**park7.L (protein deglycase) in Xenopus laevis**

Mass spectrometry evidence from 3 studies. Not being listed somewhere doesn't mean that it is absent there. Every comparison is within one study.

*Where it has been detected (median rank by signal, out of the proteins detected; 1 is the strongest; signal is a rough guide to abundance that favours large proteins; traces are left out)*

• oocytes [no. 200 of 5100 (1 study)]
• animal cap blastomeres [no. 220 of 740 (1 study)]

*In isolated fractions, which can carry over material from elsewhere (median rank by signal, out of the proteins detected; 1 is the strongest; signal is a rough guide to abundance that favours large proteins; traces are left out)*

• D11 blastomere, aspirated subcellular portion [no. 160 of 1200 (1 study)]

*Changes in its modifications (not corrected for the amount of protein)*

• T183 phosphorylation (A0A974CG19): progesterone-matured Xenopus laevis oocytes injected with HA-TRIM21 mRNA; Gwl depletion vs control antibody, 4 h after germinal vesicle breakdown: 23× lower (n=5)